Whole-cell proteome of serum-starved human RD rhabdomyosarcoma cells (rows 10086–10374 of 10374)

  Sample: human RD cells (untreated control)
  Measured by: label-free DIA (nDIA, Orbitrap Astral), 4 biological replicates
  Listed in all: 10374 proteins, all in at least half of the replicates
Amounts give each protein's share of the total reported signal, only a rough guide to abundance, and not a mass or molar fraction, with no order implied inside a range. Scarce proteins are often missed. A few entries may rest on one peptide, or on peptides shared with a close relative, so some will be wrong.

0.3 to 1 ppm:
gene_name,accession
ADCK5,Q3MIX3
AGO4,Q9HCK5
ANKRD36C,Q5JPF3
ANKRD9,Q96BM1
ARHGEF25,Q86VW2
ARHGEF26,Q96DR7
ATG10,Q9H0Y0
BAHCC1,Q9P281
BBS10,Q8TAM1
BRDT,Q58F21
BTBD8,Q5XKL5
C12orf60,Q5U649
C14orf93,Q9H972
C1QTNF1,Q9BXJ1
C3orf33,Q6P1S2
CACNB1,Q02641
CALCRL,Q16602
CAPRIN2,Q6IMN6
CCDC88B,A6NC98
CCDC9B,Q6ZUT6
CCNG1,P51959
CCNJ,Q5T5M9
CCSAP,Q6IQ19
CCSER2,Q9H7U1
CDC14A,Q9UNH5
CDH17,Q12864
CFAP300,Q9BRQ4
CGREF1,Q99674
CHST3,Q7LGC8
CITED2,Q99967
CLDN15,P56746
COX10,Q12887
CYP4F12,Q9HCS2
DACT3,Q96B18
DAZAP2,Q15038
DEPTOR,Q8TB45
DGKQ,P52824
DNAJC27,Q9NZQ0
DUSP9,Q99956
EEIG2,Q5T8I3
EGF,P01133
EGR1,P18146
EP400P1,Q6ZTU2
ERG,P11308
EURL,Q9NYK6
EXO5,Q9H790
F11,P03951
FAM174B,Q3ZCQ3
FAXDC2,Q96IV6
FBXO27,Q8NI29
FBXO31,Q5XUX0
FBXO33,Q7Z6M2
FBXO6,Q9NRD1
FLVCR2,Q9UPI3
FNIP2,Q9P278
FRMD3,A2A2Y4
FUT8,Q9BYC5
FZD4,Q9ULV1
GK2,Q14410
GLB1L,Q6UWU2
GLIS3,Q8NEA6
HARBI1,Q96MB7
HINFP,Q9BQA5
HIPK1,Q86Z02
HIPK3,Q9H422
HOXA3,O43365
HOXA5,P20719
ICAM5,Q9UMF0
IFI44L,Q53G44
IGSF9,Q9P2J2
INKA2,Q9NTI7
INSIG1,O15503
IRF1,P10914
IRF7,Q92985
KCNC1,P48547
KCNK5,O95279
KLF12,Q9Y4X4
KLF14,Q8TD94
KLHL2,O95198
KREMEN1,Q96MU8
KRTDAP,P60985
LARGE2,Q8N3Y3
LETM2,Q2VYF4
LMLN,Q96KR4
LRRC49,Q8IUZ0
LRRC75A,Q8NAA5
MAGEE1,Q9HCI5
MARCHF3,Q86UD3
MBNL3,Q9NUK0
MFSD2A,Q8NA29
MORN2,Q502X0
MPND,Q8N594
MRAS,O14807
MREG,Q8N565
MSL3B,P0C860
MTLN,Q8NCU8
MYO7B,Q6PIF6
MYOM1,P52179
MYOZ1,Q9NP98
NFE2L2,Q16236
NFKBIL1,Q9UBC1
NINJ1,Q92982
NPHP4,O75161
NPTX1,Q15818
NRGN,Q92686
NXF2,Q9GZY0
OSER1,Q9NX31
OTUD3,Q5T2D3
PAMR1,Q6UXH9
PAQR7,Q86WK9
PCDHAC2,Q9Y5I4
PCDHB9,Q9Y5E1
PCLO,Q9Y6V0
PCNX1,Q96RV3
PDE6C,P51160
PDGFC,Q9NRA1
PGAM2,P15259
PHLDB3,Q6NSJ2
PIK3CD,O00329
PLA2G6,O60733
PLK4,O00444
PLXDC1,Q8IUK5
PODN,Q7Z5L7
PORCN,Q9H237
POU4F1/POU4F2,Q01851
PRDM4,Q9UKN5
PRR16,Q569H4
PRRT3,Q5FWE3
PTPN18,Q99952
RAD52,P43351
RADX,Q6NSI4
RBAK,Q9NYW8
RELT,Q969Z4
RFFL,Q8WZ73
RHOQ,P17081
RIMBP3C/RIMBP3B/RIMBP3,A6NJZ7
RINL,Q6ZS11
RNF111,Q6ZNA4
RNF6,Q9Y252
RNLS,Q5VYX0
RNPEPL1,Q9HAU8
RTL5,Q5HYW3
RYK,P34925
SAGE1,Q9NXZ1
SAMD5,Q5TGI4
SFMBT1,Q9UHJ3
SGK1,O00141
SGSM3,Q96HU1
SHLD2,Q86V20
SIAH2,O43255
SIVA1,O15304
SKIDA1,Q1XH10
SLC25A26,Q70HW3
SLC39A9,Q9NUM3
SLC8A3,P57103
SMTNL1,A8MU46
SNRPG,P62308
SNX22,Q96L94
SOX5,P35711
SPIN4,Q56A73
SPZ1,Q9BXG8
SSR2,P43308
STC1,P52823
STRA6,Q9BX79
SWT1,Q5T5J6
TBC1D19,Q8N5T2
TBKBP1,A7MCY6
TCN2,P20062
TEAD2,Q15562
TIAM2,Q8IVF5
TIRAP,P58753
TMEM134,Q9H6X4
TMEM158,Q8WZ71
TMEM44,Q2T9K0
TMEM9B,Q9NQ34
TMTC4,Q5T4D3
TPGS2,Q68CL5
TRIM39,Q9HCM9
TSPAN31,Q12999
TSPAN33,Q86UF1
TTBK2,Q6IQ55
TTC32,Q5I0X7
TTC39A,Q5SRH9
TYRO3,Q06418
UBL3,O95164
UST,Q9Y2C2
WBP1L,Q9NX94
WHAMM,Q8TF30
YDJC,A8MPS7
ZBTB7B,O15156
ZBTB8A,Q96BR9
ZC3H6,P61129
ZDBF2,Q9HCK1
ZFP1,Q6P2D0
ZIK1,Q3SY52
ZMAT3,Q9HA38
ZMYM5,Q9UJ78
ZNF124,Q15973
ZNF134,P52741
ZNF19,P17023
ZNF20,P17024
ZNF200,P98182
ZNF205,O95201
ZNF225,Q9UK10
ZNF235,Q14590
ZNF268,Q14587
ZNF274,Q96GC6
ZNF33B,Q06732
ZNF347,Q96SE7
ZNF35,P13682
ZNF354A,O60765
ZNF354C,Q86Y25
ZNF395,Q9H8N7
ZNF408,Q9H9D4
ZNF419,Q96HQ0
ZNF420,Q8TAQ5
ZNF432,O94892
ZNF483,Q8TF39
ZNF484,Q5JVG2
ZNF490,Q9ULM2
ZNF513,Q8N8E2
ZNF548,Q8NEK5
ZNF614,Q8N883
ZNF615,Q8N8J6
ZNF653,Q96CK0
ZNF680,Q8NEM1
ZNF682,O95780
ZNF701,Q9NV72
ZNF77,Q15935
ZNF772,Q68DY9
ZNF784,Q8NCA9
ZNF805,Q5CZA5
ZNF808,Q8N4W9
ZNF816,Q0VGE8
ZNF84,P51523
ZNF841,Q6ZN19
ZNF852,Q6ZMS4
ZNF888,P0CJ79
ZNRF1,Q8ND25
ZSCAN2,Q7Z7L9
ZSCAN30,Q86W11
ZSWIM6,Q9HCJ5

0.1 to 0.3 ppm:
gene,accession
ACOT2,P49753
C1orf53,Q5VUE5
CCDC149,Q6ZUS6
CCDC34,Q96HJ3
CSRNP1,Q96S65
ERMARD,Q5T6L9
FAM110B,Q8TC76
FBXO44,Q9H4M3
HRH1,P35367
HRNR,Q86YZ3
KLHL28,Q9NXS3
KRT84,Q9NSB2
MAT1A,Q00266
MATN2,O00339
MSANTD7,A0A1W2PQ72
MT2A,P02795
MYH2,Q9UKX2
NAIF1,Q69YI7
PEMT,Q9UBM1
PSKH1,P11801
SHOC1,Q5VXU9
STYXL1,Q9Y6J8
SULT1C2,O00338
ZFAT,Q9P243
ZNF157,P51786
ZNF26,P17031
ZNF337,Q9Y3M9
ZNF431,Q8TF32
ZNF567,Q8N184
ZNF607,Q96SK3
ZNF692,Q9BU19
ZNF775,Q96BV0
ZSCAN20,P17040

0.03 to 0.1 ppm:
gene,accession
AJM1,C9J069
BICRAL,Q6AI39
BRME1,Q0VDD7
COMP,P49747
FBXW7,Q969H0
IFI6,P09912
INSIG2,Q9Y5U4
LRRN3,Q9H3W5
MBOAT1,Q6ZNC8
SIRT4,Q9Y6E7
TBX10,O75333
ZIC3,O60481
ZNF470,Q6ECI4

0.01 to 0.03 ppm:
gene_name,protein_id
SNRNP25,Q9BV90